Bhmt2 (S-methylmethionine--homocysteine S-methyltransferase BHMT2) in Mus musculus [Q91WS4]

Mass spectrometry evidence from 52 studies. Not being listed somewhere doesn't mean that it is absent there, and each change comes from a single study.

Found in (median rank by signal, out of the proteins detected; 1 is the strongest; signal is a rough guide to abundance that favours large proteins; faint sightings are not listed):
• liver	no. 2200 of 5500 (46 studies, middle half 560 to 3800)
• embryonic stem cells	no. 3400 of 6100 (2 studies, 2200 to 4700)
• kidney glomerulus	no. 4900 of 8800 (1 study)

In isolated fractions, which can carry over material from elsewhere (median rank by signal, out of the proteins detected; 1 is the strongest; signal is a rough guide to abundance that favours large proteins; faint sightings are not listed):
• liver, membranes	no. 880 of 3400 (1 study)

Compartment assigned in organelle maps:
• cytoplasm	liver

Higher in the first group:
• liver of male C57BL/6J mice; cold (5 °C) vs thermoneutral (30 °C), 3 weeks: 1.8-fold (n=8)

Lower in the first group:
• mouse embryonic stem cells (E14TG2a) differentiated towards epiblast-like cells; 24 h of epiblast-like cell induction vs untreated: 3.1-fold (n=4)
• mouse embryonic stem cells (E14TG2a) differentiated towards epiblast-like cells; 72 h of epiblast-like cell induction vs untreated: quantified only in 0 min (n=4)
• kidney of adult mice; unilateral ureteral obstruction vs sham operation: quantified only in Sham (n=5)
• liver of C57BL/6N-background mice; Apc/Smad4 intestinal cancer cachexia vs wild-type littermates, females: 1.5-fold (n=2)
• liver of C57BL/6N-background mice; Apc/Smad4 intestinal cancer cachexia vs wild-type littermates, males: 1.5-fold (n=2)
• liver of male C57BL/6 mice; NPLC0393 vs no NPLC0393, both with CCl4: 1.4-fold (n=3)
• liver of C57BL/6J mice; 4 weeks vs 1 week of age: 1.7-fold (n=10)